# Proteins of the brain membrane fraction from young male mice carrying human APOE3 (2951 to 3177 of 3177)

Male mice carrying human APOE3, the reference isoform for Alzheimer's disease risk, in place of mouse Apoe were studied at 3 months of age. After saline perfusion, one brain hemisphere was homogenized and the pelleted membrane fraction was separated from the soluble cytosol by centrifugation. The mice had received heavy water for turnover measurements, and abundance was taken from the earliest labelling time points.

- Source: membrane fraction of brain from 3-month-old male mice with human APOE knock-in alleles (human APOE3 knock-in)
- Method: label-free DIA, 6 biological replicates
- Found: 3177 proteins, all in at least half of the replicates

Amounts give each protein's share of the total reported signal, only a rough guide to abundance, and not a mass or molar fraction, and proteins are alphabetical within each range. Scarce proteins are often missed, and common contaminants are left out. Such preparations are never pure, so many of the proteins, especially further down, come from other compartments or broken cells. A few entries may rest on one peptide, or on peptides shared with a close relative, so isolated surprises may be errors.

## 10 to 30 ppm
{"gene": "Ankrd17", "name": "Ankyrin repeat domain-containing protein 17", "usual location": "cytoplasm and nucleus"}
{"gene": "Celf1", "name": "CUGBP Elav-like family member 1", "usual location": "nucleus and cytoplasm"}
{"gene": "Cnnm3", "name": "Metal transporter CNNM3", "usual location": "cell membrane"}
{"gene": "Cstf3", "name": "Cleavage stimulation factor subunit 3", "usual location": "nucleus"}
{"gene": "Etnppl", "name": "Ethanolamine-phosphate phospho-lyase", "usual location": "mitochondrion"}
{"gene": "Gclc", "name": "Glutamate--cysteine ligase catalytic subunit", "usual location": ""}
{"gene": "Irgm1", "name": "Immunity-related GTPase family M protein 1", "usual location": "Golgi and cell membrane"}
{"gene": "Prkra", "name": "Interferon-inducible double-stranded RNA-dependent protein kinase activator A", "usual location": "cytoplasm and perinuclear region"}
{"gene": "Psmd5", "name": "26S proteasome non-ATPase regulatory subunit 5", "usual location": ""}
{"gene": "Ptms", "name": "Parathymosin", "usual location": ""}
{"gene": "Rnf214", "name": "RING finger protein 214", "usual location": ""}
{"gene": "Septin10", "name": "Septin-10", "usual location": "cytoplasm and cytoskeleton"}
{"gene": "Spns1", "name": "Protein spinster homolog 1", "usual location": "lysosome"}
{"gene": "Syt17", "name": "Synaptotagmin-17", "usual location": "membrane"}
{"gene": "Trir", "name": "Telomerase RNA component interacting RNase", "usual location": ""}
{"gene": "Tsnax", "name": "Translin-associated protein X", "usual location": "cytoplasm and perinuclear region"}
{"gene": "Vps28", "name": "Vacuolar protein sorting-associated protein 28 homolog", "usual location": "cell membrane and late endosome membrane"}
{"gene": "Yme1l1", "name": "ATP-dependent zinc metalloprotease YME1L1", "usual location": "mitochondrion"}

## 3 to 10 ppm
{"gene": "Abcf3", "description": "ATP-binding cassette sub-family F member 3", "usual location": ""}
{"gene": "Ace", "description": "Angiotensin-converting enzyme", "usual location": "cell membrane and cytoplasm"}
{"gene": "Adgre5", "description": "Adhesion G protein-coupled receptor E5", "usual location": "cell membrane and secreted"}
{"gene": "Agps", "description": "Alkyldihydroxyacetonephosphate synthase, peroxisomal", "usual location": "peroxisome"}
{"gene": "Akap10", "description": "A-kinase anchor protein 10, mitochondrial", "usual location": "mitochondrion and membrane"}
{"gene": "Alad", "description": "Delta-aminolevulinic acid dehydratase", "usual location": "cytoplasm and cytosol"}
{"gene": "Ankfy1", "description": "Rabankyrin-5", "usual location": "cytoplasm and endosome membrane"}
{"gene": "Ankib1", "description": "Ankyrin repeat and IBR domain-containing protein 1", "usual location": ""}
{"gene": "Ano8", "description": "Anoctamin-8", "usual location": "cell membrane"}
{"gene": "Apba1", "description": "Amyloid-beta A4 precursor protein-binding family A member 1", "usual location": "cytoplasm and perinuclear region"}
{"gene": "Aplp1", "description": "Amyloid beta precursor like protein 1", "usual location": "cell membrane and cytoplasm"}
{"gene": "Arhgap17", "description": "Rho GTPase-activating protein 17", "usual location": "membrane and cytoplasm"}
{"gene": "Arhgef10", "description": "Rho guanine nucleotide exchange factor 10", "usual location": ""}
{"gene": "Atp2c1", "description": "Calcium-transporting ATPase type 2C member 1", "usual location": "Golgi"}
{"gene": "B3gat3", "description": "Galactosylgalactosylxylosylprotein 3-beta-glucuronosyltransferase 3", "usual location": "Golgi"}
{"gene": "Bbs1", "description": "BBSome complex member BBS1", "usual location": "cell projection and cilium membrane"}
{"gene": "Bcap29", "description": "B-cell receptor-associated protein 29", "usual location": "endoplasmic reticulum"}
{"gene": "Brox", "description": "BRO1 domain-containing protein BROX", "usual location": "nucleus"}
{"gene": "C9orf72", "description": "Guanine nucleotide exchange factor C9orf72 homolog", "usual location": "nucleus and cytoplasm"}
{"gene": "Cables1", "description": "CDK5 and ABL1 enzyme substrate 1", "usual location": "nucleus and cytoplasm"}
{"gene": "Cacna1c", "description": "Voltage-dependent L-type calcium channel subunit alpha-1C", "usual location": "cell membrane and sarcolemma"}
{"gene": "Cbx5", "description": "Chromobox protein homolog 5", "usual location": "nucleus and chromosome"}
{"gene": "Chmp2a", "description": "Charged multivesicular body protein 2a", "usual location": "late endosome membrane and cytoplasm"}
{"gene": "Chmp7", "description": "Charged multivesicular body protein 7", "usual location": "cytoplasm and nucleus"}
{"gene": "Clcn6", "description": "H(+)/Cl(-) exchange transporter 6", "usual location": "late endosome membrane"}
{"gene": "Cldnd1", "description": "Claudin domain-containing protein 1", "usual location": "cell junction and tight junction"}
{"gene": "Cntnap5a", "description": "Contactin-associated protein like 5-1", "usual location": "membrane"}
{"gene": "Col3a1", "description": "Collagen alpha-1(III) chain", "usual location": "secreted and extracellular space"}
{"gene": "Copg1", "description": "Coatomer subunit gamma-1", "usual location": "cytoplasm and cytosol"}
{"gene": "Coq5", "description": "2-methoxy-6-polyprenyl-1,4-benzoquinol methylase, mitochondrial", "usual location": "mitochondrion"}
{"gene": "Coq7", "description": "NADPH-dependent 3-demethoxyubiquinone 3-hydroxylase, mitochondrial", "usual location": "mitochondrion"}
{"gene": "Cox20", "description": "Cytochrome c oxidase assembly protein COX20, mitochondrial", "usual location": "mitochondrion"}
{"gene": "Creld1", "description": "Protein disulfide isomerase Creld1", "usual location": "membrane"}
{"gene": "Crtc1", "description": "CREB-regulated transcription coactivator 1", "usual location": "cytoplasm and nucleus"}
{"gene": "Cutc", "description": "Copper homeostasis protein cutC homolog", "usual location": "cytoplasm and nucleus"}
{"gene": "Cygb", "description": "Cytoglobin", "usual location": "cytoplasm and nucleus"}
{"gene": "Ddc", "description": "Aromatic-L-amino-acid decarboxylase", "usual location": ""}
{"gene": "Ddx46", "description": "Probable ATP-dependent RNA helicase DDX46", "usual location": "nucleus and cajal body"}
{"gene": "Dennd1a", "description": "DENN domain-containing protein 1A", "usual location": "cytoplasmic vesicle and clathrin-coated vesicle membrane"}
{"gene": "Denr", "description": "Density-regulated protein", "usual location": "cytoplasm"}
{"gene": "Dhx30", "description": "ATP-dependent RNA helicase DHX30", "usual location": "cytoplasm and mitochondrion"}
{"gene": "Dkc1", "description": "H/ACA ribonucleoprotein complex subunit DKC1", "usual location": "nucleus and nucleolus"}
{"gene": "Dolk", "description": "Dolichol kinase", "usual location": "endoplasmic reticulum"}
{"gene": "Ecpas", "description": "Proteasome adapter and scaffold protein ECM29", "usual location": "endoplasmic reticulum and endosome"}
{"gene": "Eif3e", "description": "Eukaryotic translation initiation factor 3 subunit E", "usual location": "cytoplasm and nucleus"}
{"gene": "Entpd3", "description": "Ectonucleoside triphosphate diphosphohydrolase 3", "usual location": "cell membrane"}
{"gene": "Ephx2", "description": "Bifunctional epoxide hydrolase 2", "usual location": "cytoplasm and peroxisome"}
{"gene": "Erbin", "description": "Erbin", "usual location": "cell junction and hemidesmosome"}
{"gene": "Ergic3", "description": "Endoplasmic reticulum-Golgi intermediate compartment protein 3", "usual location": "endoplasmic reticulum and Golgi"}
{"gene": "Fam20b", "description": "Glycosaminoglycan xylosylkinase", "usual location": "Golgi"}
{"gene": "Fbxw11", "description": "F-box/WD repeat-containing protein 11", "usual location": "cytoplasm and nucleus"}
{"gene": "Fermt2", "description": "Fermitin family homolog 2", "usual location": "cytoplasm and cell cortex"}
{"gene": "Fgf1", "description": "Fibroblast growth factor 1", "usual location": "secreted and cytoplasm"}
{"gene": "Fip1l1", "description": "Pre-mRNA 3'-end-processing factor FIP1", "usual location": "nucleus"}
{"gene": "Fn3krp", "description": "Ketosamine-3-kinase", "usual location": ""}
{"gene": "Frs3", "description": "Fibroblast growth factor receptor substrate 3", "usual location": "membrane"}
{"gene": "Galc", "description": "Galactocerebrosidase", "usual location": "lysosome"}
{"gene": "Gcn1", "description": "Stalled ribosome sensor GCN1", "usual location": "cytoplasm"}
{"gene": "Gna12", "description": "Guanine nucleotide-binding protein subunit alpha-12", "usual location": "cell membrane and lateral cell membrane"}
{"gene": "Grm8", "description": "Metabotropic glutamate receptor 8", "usual location": "cell membrane"}
{"gene": "Gtf3c4", "description": "General transcription factor 3C polypeptide 4", "usual location": "nucleus"}
{"gene": "Hecw1", "description": "E3 ubiquitin-protein ligase HECW1", "usual location": "cytoplasm"}
{"gene": "Higd1a", "description": "HIG1 domain family member 1A, mitochondrial", "usual location": "mitochondrion"}
{"gene": "Ikbkb", "description": "Inhibitor of nuclear factor kappa-B kinase subunit beta", "usual location": "cytoplasm and nucleus"}
{"gene": "Ilk", "description": "Scaffold protein ILK", "usual location": "cell junction and focal adhesion"}
{"gene": "Inpp5f", "description": "Phosphatidylinositide phosphatase SAC2", "usual location": "membrane and clathrin-coated pit"}
{"gene": "Itch", "description": "E3 ubiquitin-protein ligase Itchy", "usual location": "cell membrane and cytoplasm"}
{"gene": "Kcnc2", "description": "Voltage-gated potassium channel KCNC2", "usual location": "cell membrane and membrane"}
{"gene": "Kif3a", "description": "Kinesin-like protein KIF3A", "usual location": "cytoplasm and cytoskeleton"}
{"gene": "Krtcap2", "description": "Dolichyl-diphosphooligosaccharide--protein glycosyltransferase subunit KCP2", "usual location": "endoplasmic reticulum"}
{"gene": "Lpar1", "description": "Lysophosphatidic acid receptor 1", "usual location": "cell surface and cell membrane"}
{"gene": "Lrfn4", "description": "Leucine-rich repeat and fibronectin type-III domain-containing protein 4", "usual location": "membrane"}
{"gene": "Lrfn5", "description": "Leucine-rich repeat and fibronectin type-III domain-containing protein 5", "usual location": "membrane"}
{"gene": "Lrrc8c", "description": "Volume-regulated anion channel subunit LRRC8C", "usual location": "cell membrane and endoplasmic reticulum"}
{"gene": "Magi3", "description": "Membrane-associated guanylate kinase, WW and PDZ domain-containing protein 3", "usual location": "cell membrane and cell junction"}
{"gene": "Map7", "description": "Ensconsin", "usual location": "cytoplasm and perinuclear region"}
{"gene": "Map9", "description": "Microtubule-associated protein 9", "usual location": "cytoplasm and cytoskeleton"}
{"gene": "Mark4", "description": "MAP/microtubule affinity-regulating kinase 4", "usual location": "cytoplasm and cytoskeleton"}
{"gene": "Matk", "description": "Megakaryocyte-associated tyrosine-protein kinase", "usual location": "cytoplasm and membrane"}
{"gene": "Mcee", "description": "Methylmalonyl-CoA epimerase, mitochondrial", "usual location": "mitochondrion"}
{"gene": "Mdp1", "description": "Magnesium-dependent phosphatase 1", "usual location": ""}
{"gene": "Miga1", "description": "Mitoguardin 1", "usual location": "mitochondrion"}
{"gene": "Mlip", "description": "Muscular LMNA-interacting protein", "usual location": "nucleus and pml body"}
{"gene": "Mlst8", "description": "Target of rapamycin complex subunit LST8", "usual location": "lysosome and cytoplasm"}
{"gene": "Mmab", "description": "Corrinoid adenosyltransferase MMAB", "usual location": "mitochondrion"}
{"gene": "Mpdz", "description": "Multiple PDZ domain protein", "usual location": "cell membrane and apical cell membrane"}
{"gene": "Mrps25", "description": "Small ribosomal subunit protein mS25", "usual location": "mitochondrion"}
{"gene": "Mrps7", "description": "Small ribosomal subunit protein uS7m", "usual location": "mitochondrion"}
{"gene": "Mta1", "description": "Metastasis-associated protein MTA1", "usual location": "nucleus and cytoplasm"}
{"gene": "Mta2", "description": "Metastasis-associated protein MTA2", "usual location": "nucleus"}
{"gene": "Mtif2", "description": "Translation initiation factor IF-2, mitochondrial", "usual location": "mitochondrion"}
{"gene": "Mvb12b", "description": "Multivesicular body subunit 12B", "usual location": "endosome and late endosome membrane"}
{"gene": "Mvp", "description": "Major vault protein", "usual location": "cytoplasm and nucleus"}
{"gene": "Mzt2", "description": "Mitotic-spindle organizing protein 2", "usual location": "cytoplasm and cytoskeleton"}
{"gene": "Naa30", "description": "N-alpha-acetyltransferase 30", "usual location": "cytoplasm and nucleus"}
{"gene": "Naga", "description": "Alpha-N-acetylgalactosaminidase", "usual location": "lysosome"}
{"gene": "Nav1", "description": "Neuron navigator 1", "usual location": "cytoplasm and cytoskeleton"}
{"gene": "Ndc1", "description": "Nucleoporin NDC1", "usual location": "nucleus and nuclear pore complex"}
{"gene": "Ninj1", "description": "Ninjurin-1", "usual location": "cell membrane and synaptic cell membrane"}
{"gene": "Nipa1", "description": "Magnesium transporter NIPA1", "usual location": "cell membrane and early endosome"}
{"gene": "Npc1", "description": "NPC intracellular cholesterol transporter 1", "usual location": "late endosome membrane and lysosome"}
{"gene": "Nploc4", "description": "Nuclear protein localization protein 4 homolog", "usual location": "cytoplasm and cytosol"}
{"gene": "Nup160", "description": "Nuclear pore complex protein Nup160", "usual location": "nucleus and nuclear pore complex"}
{"gene": "Nup188", "description": "Nucleoporin NUP188", "usual location": "nucleus and nuclear pore complex"}
{"gene": "Nup85", "description": "Nuclear pore complex protein Nup85", "usual location": "nucleus and nuclear pore complex"}
{"gene": "Nyap2", "description": "Neuronal tyrosine-phosphorylated phosphoinositide-3-kinase adapter 2", "usual location": ""}
{"gene": "Ogfrl1", "description": "Opioid growth factor receptor-like protein 1", "usual location": ""}
{"gene": "Omp", "description": "Olfactory marker protein", "usual location": "cytoplasm"}
{"gene": "P2rx7", "description": "P2X purinoceptor 7", "usual location": "cell membrane"}
{"gene": "Pals1", "description": "Protein PALS1", "usual location": "Golgi and cell membrane"}
{"gene": "Paqr4", "description": "Progestin and adipoQ receptor family member 4", "usual location": "Golgi"}
{"gene": "Pcnp", "description": "PEST proteolytic signal-containing nuclear protein", "usual location": "nucleus"}
{"gene": "Pdlim5", "description": "PDZ and LIM domain protein 5", "usual location": "postsynaptic density and presynapse"}
{"gene": "Pex14", "description": "Peroxisomal membrane protein PEX14", "usual location": "peroxisome"}
{"gene": "Pip4p1", "description": "Type 1 phosphatidylinositol 4,5-bisphosphate 4-phosphatase", "usual location": "late endosome membrane and lysosome"}
{"gene": "Plaa", "description": "Phospholipase A-2-activating protein", "usual location": "nucleus and cytoplasm"}
{"gene": "Plcxd3", "description": "PI-PLC X domain-containing protein 3", "usual location": "cytoplasm"}
{"gene": "Pld1", "description": "Phospholipase D1", "usual location": "cytoplasm and perinuclear region"}
{"gene": "Plpp6", "description": "Polyisoprenoid diphosphate/phosphate phosphohydrolase PLPP6", "usual location": "endoplasmic reticulum and nucleus"}
{"gene": "Pls1", "description": "Plastin-1", "usual location": "cytoplasm and cell projection"}
{"gene": "Pnpla8", "description": "Calcium-independent phospholipase A2-gamma", "usual location": "endoplasmic reticulum and mitochondrion"}
{"gene": "Pon2", "description": "Serum paraoxonase/arylesterase 2", "usual location": "membrane"}
{"gene": "Porcn", "description": "Protein-serine O-palmitoleoyltransferase porcupine", "usual location": "endoplasmic reticulum"}
{"gene": "Ppil1", "description": "Peptidyl-prolyl cis-trans isomerase-like 1", "usual location": "nucleus"}
{"gene": "Prelp", "description": "Prolargin", "usual location": "secreted and extracellular space"}
{"gene": "Prex1", "description": "Phosphatidylinositol 3,4,5-trisphosphate-dependent Rac exchanger 1 protein", "usual location": "cytoplasm and cytosol"}
{"gene": "Prkag2", "description": "5'-AMP-activated protein kinase subunit gamma-2", "usual location": ""}
{"gene": "Psme1", "description": "Proteasome activator complex subunit 1", "usual location": ""}
{"gene": "Ptpn5", "description": "Tyrosine-protein phosphatase non-receptor type 5", "usual location": "endoplasmic reticulum and cytoplasm"}
{"gene": "Rad21", "description": "Double-strand-break repair protein rad21 homolog", "usual location": "nucleus and chromosome"}
{"gene": "Rer1", "description": "Protein RER1", "usual location": "Golgi"}
{"gene": "Rhoc", "description": "Rho-related GTP-binding protein RhoC", "usual location": "cell membrane and cleavage furrow"}
{"gene": "Riox1", "description": "Ribosomal oxygenase 1", "usual location": "nucleus and nucleolus"}
{"gene": "Rnf31", "description": "E3 ubiquitin-protein ligase RNF31", "usual location": "cytoplasm"}
{"gene": "Rps29", "description": "Small ribosomal subunit protein uS14", "usual location": "cytoplasm and cytosol"}
{"gene": "Scyl1", "description": "N-terminal kinase-like protein", "usual location": "cytoplasm and cytoskeleton"}
{"gene": "Serpina3c", "description": "Serine protease inhibitor A3C", "usual location": "secreted"}
{"gene": "Serpina3m", "description": "Serine protease inhibitor A3M", "usual location": "secreted"}
{"gene": "Serpinb6", "description": "Serpin B6", "usual location": "cytoplasm"}
{"gene": "Serpine2", "description": "Glia-derived nexin", "usual location": "secreted and extracellular space"}
{"gene": "Sfxn2", "description": "Sideroflexin-2", "usual location": "mitochondrion"}
{"gene": "Sh2d3c", "description": "SH2 domain-containing protein 3C", "usual location": "cytoplasm and cell membrane"}
{"gene": "Slc22a23", "description": "Solute carrier family 22 member 23", "usual location": "membrane"}
{"gene": "Slc26a6", "description": "Solute carrier family 26 member 6", "usual location": "cell membrane and apical cell membrane"}
{"gene": "Slc29a2", "description": "Equilibrative nucleoside transporter 2", "usual location": "apical cell membrane and basolateral cell membrane"}
{"gene": "Slc33a1", "description": "Acetyl-coenzyme A transporter 1", "usual location": "endoplasmic reticulum"}
{"gene": "Slc35f3", "description": "Solute carrier family 35 member F3", "usual location": "membrane"}
{"gene": "Slc8a3", "description": "Sodium/calcium exchanger 3", "usual location": "cell membrane and perikaryon"}
{"gene": "Slc9a7", "description": "Sodium/hydrogen exchanger 7", "usual location": "Golgi and recycling endosome membrane"}
{"gene": "Smdt1", "description": "Essential MCU regulator, mitochondrial", "usual location": "mitochondrion"}
{"gene": "Smu1", "description": "WD40 repeat-containing protein SMU1", "usual location": "cytoplasm and nucleus"}
{"gene": "Snw1", "description": "SNW domain-containing protein 1", "usual location": "nucleus"}
{"gene": "Srpra", "description": "Signal recognition particle receptor subunit alpha", "usual location": "endoplasmic reticulum"}
{"gene": "Stat3", "description": "Signal transducer and activator of transcription 3", "usual location": "cytoplasm and nucleus"}
{"gene": "Stom", "description": "Stomatin", "usual location": "cell membrane and cytoplasm"}
{"gene": "Syt11", "description": "Synaptotagmin-11", "usual location": "cytoplasmic vesicle membrane and perikaryon"}
{"gene": "Tbl1xr1", "description": "F-box-like/WD repeat-containing protein TBL1XR1", "usual location": "nucleus"}
{"gene": "Tceal5", "description": "Transcription elongation factor A protein-like 5", "usual location": "nucleus"}
{"gene": "Tesc", "description": "Calcineurin B homologous protein 3", "usual location": "nucleus and cytoplasm"}
{"gene": "Tex2", "description": "Testis-expressed protein 2", "usual location": "endoplasmic reticulum and nucleus"}
{"gene": "Th", "description": "Tyrosine 3-monooxygenase", "usual location": "cytoplasm and perinuclear region"}
{"gene": "Tiam2", "description": "Rho guanine nucleotide exchange factor TIAM2", "usual location": "cytoplasm and cell projection"}
{"gene": "Tmem175", "description": "Endosomal/lysosomal proton channel TMEM175", "usual location": "endosome membrane and lysosome"}
{"gene": "Tmem209", "description": "Transmembrane protein 209", "usual location": "membrane and nucleus"}
{"gene": "Tmem63c", "description": "Osmosensitive cation channel TMEM63C", "usual location": "endoplasmic reticulum and cell membrane"}
{"gene": "Tomm7", "description": "Mitochondrial import receptor subunit TOM7 homolog", "usual location": "mitochondrion"}
{"gene": "Trappc14", "description": "Trafficking protein particle complex subunit 14", "usual location": "cytoplasm and cytoskeleton"}
{"gene": "Trpc3", "description": "Short transient receptor potential channel 3", "usual location": "cell membrane"}
{"gene": "Ttr", "description": "Transthyretin", "usual location": "secreted"}
{"gene": "U2surp", "description": "U2 snRNP-associated SURP motif-containing protein", "usual location": "nucleus"}
{"gene": "Uba3", "description": "NEDD8-activating enzyme E1 catalytic subunit", "usual location": ""}
{"gene": "Usp24", "description": "Ubiquitin carboxyl-terminal hydrolase 24", "usual location": ""}
{"gene": "Usp30", "description": "Ubiquitin carboxyl-terminal hydrolase 30", "usual location": "mitochondrion"}
{"gene": "Wdr5", "description": "WD repeat-containing protein 5", "usual location": "nucleus"}
{"gene": "Ybx3", "description": "Y-box-binding protein 3", "usual location": "cytoplasm and nucleus"}
{"gene": "Zc3h18", "description": "Zinc finger CCCH domain-containing protein 18", "usual location": "nucleus"}
{"gene": "Zmpste24", "description": "CAAX prenyl protease 1 homolog", "usual location": "endoplasmic reticulum and nucleus"}

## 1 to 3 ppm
{"gene": "Arih2", "description": "E3 ubiquitin-protein ligase ARIH2", "usual location": "nucleus and cytoplasm"}
{"gene": "Aspscr1", "description": "Tether containing UBX domain for GLUT4", "usual location": "endomembrane system and endoplasmic reticulum"}
{"gene": "Atrx", "description": "Transcriptional regulator ATRX", "usual location": "nucleus and chromosome"}
{"gene": "C2cd2", "description": "C2 domain-containing protein 2", "usual location": "membrane"}
{"gene": "Cnot11", "description": "CCR4-NOT transcription complex subunit 11", "usual location": "cytoplasm and nucleus"}
{"gene": "Efnb3", "description": "Ephrin-B3", "usual location": "membrane"}
{"gene": "Galnt16", "description": "Polypeptide N-acetylgalactosaminyltransferase 16", "usual location": "Golgi"}
{"gene": "Gfpt2", "description": "Glutamine--fructose-6-phosphate aminotransferase [isomerizing] 2", "usual location": ""}
{"gene": "Gprasp2", "description": "G-protein coupled receptor-associated sorting protein 2", "usual location": ""}
{"gene": "Hacl1", "description": "2-hydroxyacyl-CoA lyase 1", "usual location": "peroxisome"}
{"gene": "Higd2a", "description": "HIG1 domain family member 2A", "usual location": "mitochondrion"}
{"gene": "Nelfa", "description": "Negative elongation factor A", "usual location": "nucleus"}
{"gene": "Penk", "description": "Proenkephalin-A", "usual location": "cytoplasmic vesicle and secretory vesicle"}
{"gene": "Ppp1r12b", "description": "Protein phosphatase 1 regulatory subunit 12B", "usual location": "cytoplasm and cytoskeleton"}
{"gene": "Ppp2r5a", "description": "Serine/threonine-protein phosphatase 2A 56 kDa regulatory subunit alpha isoform", "usual location": "cytoplasm and nucleus"}
{"gene": "Ptgs1", "description": "Prostaglandin G/H synthase 1", "usual location": "microsome membrane and endoplasmic reticulum"}
{"gene": "Rictor", "description": "Rapamycin-insensitive companion of mTOR", "usual location": "cell membrane and endoplasmic reticulum"}
{"gene": "Rtp2", "description": "Receptor-transporting protein 2", "usual location": "cell membrane"}
{"gene": "Sgce", "description": "Epsilon-sarcoglycan", "usual location": "cell membrane and sarcolemma"}
{"gene": "Shoc2", "description": "Leucine-rich repeat protein SHOC-2", "usual location": "cytoplasm and nucleus"}
{"gene": "Stag1", "description": "Cohesin subunit SA-1", "usual location": "nucleus and chromosome"}
{"gene": "Stx17", "description": "Syntaxin-17", "usual location": "endoplasmic reticulum and smooth endoplasmic reticulum membrane"}
{"gene": "Tbc1d9b", "description": "TBC1 domain family member 9B", "usual location": "membrane"}
{"gene": "Tmem266", "description": "Transmembrane protein 266", "usual location": "cell projection and dendrite"}
{"gene": "Trim32", "description": "E3 ubiquitin-protein ligase TRIM32", "usual location": "cytoplasm"}
{"gene": "Trrap", "description": "Transformation/transcription domain-associated protein", "usual location": "nucleus"}
{"gene": "Ttc1", "description": "Tetratricopeptide repeat protein 1", "usual location": ""}
{"gene": "Washc1", "description": "WASH complex subunit 1", "usual location": "early endosome membrane and recycling endosome membrane"}
{"gene": "Wdr81", "description": "WD repeat-containing protein 81", "usual location": "early endosome membrane and late endosome membrane"}
{"gene": "Zbtb18", "description": "Zinc finger and BTB domain-containing protein 18", "usual location": "nucleus"}

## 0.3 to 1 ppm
{"gene name": "Garem1", "description": "GRB2-associated and regulator of MAPK protein"}
{"gene name": "Kif3c", "description": "Kinesin-like protein KIF3C"}